**BICDL2 – BICD family-like cargo adapter 2, Homo sapiens**

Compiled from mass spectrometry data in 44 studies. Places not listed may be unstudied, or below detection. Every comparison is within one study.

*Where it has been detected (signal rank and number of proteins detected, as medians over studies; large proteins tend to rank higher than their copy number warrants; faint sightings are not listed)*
  urinary bladder | rank 240 of 4600 (1 study)
  buccal epithelial cells | rank 180 of 440 (1 study)
  epidermis | rank 400 of 2100 (2 studies, 290 to 520)
  blastocyst | rank 1100 of 5800 (1 study)
  esophagus | rank 1000 of 2800 (4 studies, 620 to 1200)
  skin organoid epidermis | rank 1700 of 7100 (1 study)
  colon goblet cells | rank 1700 of 6800 (1 study)
  ocular surface | rank 1000 of 1600 (1 study)
  urine | rank 1400 of 2300 (1 study)
  stratum corneum | rank 1700 of 3500 (1 study)
  esophageal epithelium | rank 1500 of 2500 (1 study)
  skin | rank 2000 of 3400 (3 studies, 1800 to 3600)
  epidermis of skin equivalent | rank 2400 of 3700 (1 study)
  HPAF-II cells | rank 3000 of 4900 (1 study)
  organotypic epidermis | rank 3600 of 6700 (1 study)
  nasal epithelium ALI culture | rank 2900 of 4300 (1 study)
  nasal epithelium ALI culture (Homo sapiens with Severe acute respiratory syndrome coronavirus 2) | rank 3000 of 4300 (1 study)
  transplanted colon organoids | rank 3100 of 4700 (1 study)
  Capan-2 cells | rank 3200 of 4900 (1 study)
  colon | rank 3200 of 4800 (1 study)
  colorectal cancer organoids | rank 3800 of 6300 (2 studies, 3500 to 4000)
  head and neck squamous cell carcinoma tumor | rank 4600 of 9200 (1 study)
  SU.86.86 cells | rank 4500 of 7900 (1 study)
  pancreas | rank 4200 of 6200 (1 study)
  colon organoids | rank 4800 of 7500 (1 study)
  exocrine pancreas | rank 4600 of 6700 (1 study)
  MDA-MB-468 cells | rank 6200 of 11000 (1 study)
  LS180 cells | rank 6700 of 11000 (1 study)
  colorectal tumor | rank 6700 of 10000 (1 study)

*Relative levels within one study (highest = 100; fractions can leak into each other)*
  stomach cancer cell lines 100, pancreas cancer cell lines 93, large intestine cancer cell lines 89, upper aerodigestive tract cancer cell lines 80, down to pleura cancer cell lines 18
  HCC70 cells 100, HCC1937 cells 44, LCC2 cells 39, MCF7 cells 35, down to HCC1569 cells 22
  HCC1937 cells 100, SUM185PE cells 59, MDA-MB-468 cells 47, HCC1599 cells 32, down to BT-549 cells 21

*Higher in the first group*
  gefitinib (48 h) vs untreated, both with control siRNA — human A431 epidermoid carcinoma cells — 1.4× (n=3)
  gefitinib (48 h) vs untreated, both with BCL6 siRNA — human A431 epidermoid carcinoma cells — 1.3× (n=3)
  toxic epidermal necrolysis vs healthy skin — pan-cytokeratin-positive keratinocytes laser-microdissected from FFPE skin biopsies of people — 2× (n=5)
  neoplastic parenchyma vs histologically healthy acinar parenchyma — microdissected parenchymal regions of pancreas from pancreatic ductal adenocarcinoma patients — 2.1× (n=9)
  lesional vs non-lesional skin of psoriasis patients — laser-microdissected inner epidermis (excluding stratum corneum) of human skin biopsies — 1.7× (n=8)
  long-term estrogen-deprived (LTED) cells in their own estrogen-free medium vs parental cells in normal medium — human MCF7 breast cancer cells — quantified only in LTED (n=3)
  long-term estrogen deprivation vs parental regular medium — human MCF7 breast cancer cells — 3.3× (n=3)

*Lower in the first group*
  SARS-CoV-2 infection (24 h) vs mock — human Calu-3 cells — 1.5× (n=3)
  active eosinophilic esophagitis vs controls without active disease — esophageal biopsies from people — 2× (n=15)
  squamous cell carcinoma vs adenocarcinoma — early-stage non-small cell lung cancer tumours — 1.4× (n=32)
  large cell carcinoma vs adenocarcinoma — early-stage non-small cell lung cancer tumours — 1.4× (n=22)
  large cell neuroendocrine carcinoma vs adenocarcinoma — early-stage non-small cell lung cancer tumours — 1.8× (n=10)
  IFN-γ (48 h) vs no IFN-γ, both with negative control siRNA — human NCI-H1944 lung adenocarcinoma cells — 1.3× (n=3)

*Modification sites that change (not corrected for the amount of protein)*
  S277 phosphorylation (A1A5D9): 10% serum (10 min) vs untreated — human HaCaT cells — 2.6× higher (n=4)
  S36 phosphorylation (A1A5D9): 10% serum (10 min) vs untreated — human HaCaT cells — 1.6× higher (n=4)
  S36 phosphorylation (A1A5D9): long-term estrogen-deprived (LTED) cells in their own estrogen-free medium vs parental cells in normal medium — human MCF7 breast cancer cells — 9.7× higher (n=3)